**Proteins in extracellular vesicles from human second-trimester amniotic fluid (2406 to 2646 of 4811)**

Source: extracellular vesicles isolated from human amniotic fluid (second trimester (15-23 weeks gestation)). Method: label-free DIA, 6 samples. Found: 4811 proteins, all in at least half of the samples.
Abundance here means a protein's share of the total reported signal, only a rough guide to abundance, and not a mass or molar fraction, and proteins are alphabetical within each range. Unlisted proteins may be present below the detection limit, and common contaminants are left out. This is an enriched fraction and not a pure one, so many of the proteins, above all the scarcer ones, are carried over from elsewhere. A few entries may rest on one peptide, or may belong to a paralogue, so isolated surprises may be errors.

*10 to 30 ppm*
ABCF3
ABRAXAS2	usual location: cytoplasm and nucleus
ADA	usual location: cell membrane and cell junction
ADD3	usual location: cytoplasm and cytoskeleton
ADGRG1	usual location: cell membrane and secreted
ADI1	usual location: cytoplasm and nucleus
AIMP1	usual location: nucleus and cytoplasm
AKR1C2	usual location: cytoplasm and cytosol
AMPD2
ANXA9
ARHGEF1	usual location: cytoplasm and membrane
ARL15
ARL2	usual location: mitochondrion and cytoplasm
ASPH	usual location: endoplasmic reticulum and sarcoplasmic reticulum membrane
ATP5PO	usual location: mitochondrion
ATP6V0C	usual location: cytoplasmic vesicle and clathrin-coated vesicle membrane
ATP6V1C1	usual location: cytoplasmic vesicle and secretory vesicle
B3GALT5	usual location: Golgi
B3GNT2	usual location: Golgi
BAG6	usual location: cytoplasm and cytosol
BCR	usual location: postsynaptic density and cell projection
BMP3	usual location: secreted
C11orf54	usual location: nucleus and cytoplasm
C11orf68
C1QTNF1	usual location: secreted
C1QTNF3	usual location: secreted
C2orf72
CA12	usual location: membrane and cell membrane
CADM4	usual location: membrane
CANX	usual location: endoplasmic reticulum and mitochondrion
CASP3	usual location: cytoplasm
CCNYL1	usual location: cell membrane
CD164	usual location: lysosome and endosome membrane
CD200	usual location: cell membrane
CD99	usual location: membrane
CDC37	usual location: cytoplasm
CFD	usual location: secreted
CHP1	usual location: nucleus and cytoplasm
CHRDL1	usual location: secreted
CHST11	usual location: Golgi
CHSY1	usual location: Golgi and secreted
COLEC12	usual location: membrane
COLGALT1	usual location: endoplasmic reticulum
COMMD2	usual location: cytoplasm
CPPED1	usual location: cytoplasm
CPSF7	usual location: nucleus and cytoplasm
CRHBP	usual location: secreted
CRYBG1
CUL1
CUL5	usual location: nucleus
CYSRT1	usual location: cornified envelope
CYTL1	usual location: secreted
DAD1	usual location: endoplasmic reticulum
DBNL	usual location: cytoplasm and cytoskeleton
DCAF7	usual location: cytoplasm and nucleus
DCTN1	usual location: cytoplasm and cytoskeleton
DCTN3	usual location: cytoplasm and cytoskeleton
DDOST	usual location: endoplasmic reticulum
DDR1	usual location: cell membrane and secreted
DDX19A	usual location: cytoplasm and nucleus
DENR	usual location: cytoplasm
DHRS7	usual location: endoplasmic reticulum
DKK1	usual location: secreted
DNAJB6	usual location: cytoplasm and perinuclear region
DOP1B	usual location: early endosome membrane and Golgi
DPP3	usual location: cytoplasm and cytosol
DPP9	usual location: cytoplasm and cytosol
DTD1	usual location: nucleus and cytoplasm
DYNC2H1	usual location: cytoplasm and cytoskeleton
EDF1	usual location: cytoplasm and nucleus
EFNB1	usual location: cell membrane and membrane raft
EIF2S2	usual location: cytoplasm and cytosol
EIF4G1	usual location: cytoplasm and nucleus
EIF4H	usual location: cytoplasm and perinuclear region
EML1	usual location: cytoplasm and perinuclear region
EPB41L1	usual location: cytoplasm and cytoskeleton
EPN1	usual location: cytoplasm and cell membrane
EPN3	usual location: cytoplasm and perinuclear region
ERVMER34-1	usual location: cell membrane and secreted
EXOC1	usual location: midbody and midbody ring
F13B	usual location: secreted
FAM174B	usual location: cell membrane and Golgi
FCGRT	usual location: cell membrane and endosome membrane
FGFR3	usual location: cell membrane and cytoplasmic vesicle
FGL2	usual location: secreted
FHL1	usual location: cytoplasm and nucleus
FUT6	usual location: Golgi and secreted
GAL3ST2	usual location: Golgi
GAL3ST4	usual location: Golgi
GALK2
GALNS	usual location: lysosome
GALT
GAPVD1	usual location: membrane and endosome
GCNT3	usual location: Golgi
GMFB
GNA15
GOLPH3	usual location: Golgi and mitochondrion
GSK3A
GSTA4	usual location: cytoplasm
H1-0	usual location: nucleus and chromosome
HDGF	usual location: nucleus and cytoplasm
HLA-C	usual location: cell membrane and endoplasmic reticulum
HMGB1	usual location: nucleus and chromosome
HS3ST3B1/HS3ST3A1	usual location: Golgi
HSD17B11	usual location: endoplasmic reticulum and lipid droplet
HSD17B4	usual location: peroxisome
HSPBP1
HSPH1	usual location: cytoplasm
HTT	usual location: cytoplasm and nucleus
HYCC1	usual location: cytoplasm and cytosol
IFT172	usual location: cell projection and cilium
IFT22	usual location: cell projection and cilium
IFT52	usual location: cell projection and cilium
IFT74	usual location: cell projection and cilium
IGF2BP3	usual location: nucleus and cytoplasm
IGKV1-37/IGKV1D-37	usual location: secreted and cell membrane
IMPA1	usual location: cytoplasm
INSR	usual location: cell membrane and late endosome
IPO5	usual location: cytoplasm and nucleus
ITFG1	usual location: secreted and membrane
ITM2B	usual location: Golgi and cell membrane
KIAA1549	usual location: membrane and cell projection
KLK13	usual location: secreted
KRIT1	usual location: cytoplasm and cytoskeleton
LGALSL
LOXL4	usual location: secreted and extracellular space
LTBP2	usual location: secreted and extracellular space
MAN2B2	usual location: secreted
MAN2C1	usual location: cytoplasm
MASP2	usual location: secreted
MATN3	usual location: secreted
MESD	usual location: endoplasmic reticulum
MGAT5	usual location: Golgi and secreted
MMP15	usual location: membrane
MRC2	usual location: membrane
MTMR1	usual location: cell membrane and cytoplasm
MUC15	usual location: cell membrane and secreted
NAGA	usual location: lysosome
NCR3LG1	usual location: cell membrane
NEDD8	usual location: nucleus
NF2	usual location: cell projection and filopodium membrane
NPEPL1
NPNT	usual location: secreted and extracellular space
NQO2	usual location: cytoplasm
NSFL1C	usual location: nucleus and Golgi
NUDT2
OCC1
OLFML2B	usual location: secreted
PABPC4	usual location: cytoplasm
PAIP1	usual location: cytoplasm
PAK1	usual location: cytoplasm and cell junction
PAM	usual location: cytoplasmic vesicle and secretory vesicle membrane
PAPLN	usual location: secreted
PAWR	usual location: cytoplasm and nucleus
PCSK9	usual location: cytoplasm and secreted
PCYT2
PFAS	usual location: cytoplasm
PGP
PHACTR4	usual location: cytoplasm and cell projection
PHB2	usual location: mitochondrion and cytoplasm
PILRA	usual location: cell membrane and secreted
PKDCC	usual location: secreted and Golgi
PLPP3	usual location: cell membrane and basolateral cell membrane
PLS1	usual location: cytoplasm and cell projection
PLXND1	usual location: cell membrane and cell projection
POLR2H	usual location: nucleus and nucleolus
PPA1	usual location: cytoplasm
PPIH	usual location: nucleus and cytoplasm
PPP2R5A	usual location: cytoplasm and nucleus
PPP4C	usual location: cytoplasm and nucleus
PRELP	usual location: secreted and extracellular space
PSG11	usual location: secreted
PSMB9	usual location: cytoplasm and nucleus
PTER	usual location: cytoplasm and cytosol
PTPN11	usual location: cytoplasm and nucleus
PTPRA	usual location: cell membrane and cell junction
PTPRD	usual location: membrane
PXN	usual location: cytoplasm and cytoskeleton
RHEB	usual location: endomembrane system and lysosome
RHOD	usual location: cell membrane and early endosome
RIC8A	usual location: cytoplasm and cell cortex
RNF13	usual location: endoplasmic reticulum and late endosome membrane
ROR1	usual location: membrane and cell projection
RPL29	usual location: cytoplasm
RPL38	usual location: cytoplasm
SCAMP3	usual location: membrane
SCUBE2	usual location: secreted and cell surface
SDHB	usual location: mitochondrion
SEC24A	usual location: cytoplasmic vesicle and copii-coated vesicle membrane
SEPTIN8	usual location: cytoplasm and cytoskeleton
SERPINH1	usual location: endoplasmic reticulum
SHPK	usual location: cytoplasm
SIAE	usual location: lysosome and cytoplasm
SLC12A3	usual location: cell membrane and apical cell membrane
SLC16A1	usual location: cell membrane and basolateral cell membrane
SLC17A1	usual location: apical cell membrane
SNAP29	usual location: cytoplasm and Golgi
SNRPB	usual location: cytoplasm and cytosol
SNRPD2	usual location: cytoplasm and cytosol
SNRPE	usual location: cytoplasm and cytosol
SNX12	usual location: membrane
SNX5	usual location: endosome and early endosome
SPAST	usual location: membrane and endoplasmic reticulum
SPINK1	usual location: secreted
SRM
SRSF1	usual location: cytoplasm and nucleus
SSRP1	usual location: nucleus and nucleolus
ST14	usual location: membrane
STK38	usual location: nucleus and cytoplasm
STXBP3	usual location: cytoplasm and cytosol
SUCLG2	usual location: mitochondrion
TBCC	usual location: cytoplasm
TFR2	usual location: cell membrane and cytoplasm
THSD4	usual location: secreted and extracellular space
TMEM176B	usual location: nucleus
TMEM238	usual location: membrane
TPM4	usual location: cytoplasm and cytoskeleton
TRAPPC1	usual location: Golgi and endoplasmic reticulum
TRIM25	usual location: cytoplasm and stress granule
TRIM28	usual location: nucleus
TSNAX	usual location: cytoplasm and perinuclear region
TSPAN15	usual location: cell membrane and late endosome membrane
TSPAN19	usual location: membrane
TSPAN7	usual location: membrane
TTC21B	usual location: cytoplasm and cytoskeleton
TTYH1	usual location: cell membrane
TUBB2B	usual location: cytoplasm and cytoskeleton
TWF2	usual location: cytoplasm and cytoskeleton
UCHL3	usual location: cytoplasm
UFL1	usual location: endoplasmic reticulum and cytoplasm
UGGT2	usual location: endoplasmic reticulum
UGT2B17	usual location: endoplasmic reticulum
ULK3	usual location: cytoplasm
UMAD1
UNC45A	usual location: cytoplasm and perinuclear region
VEGFA	usual location: cytoplasm and nucleus
VILL
VPS16	usual location: late endosome membrane and lysosome
WDR13	usual location: nucleus
WDR77	usual location: nucleus and cytoplasm
XPOT	usual location: nucleus and cytoplasm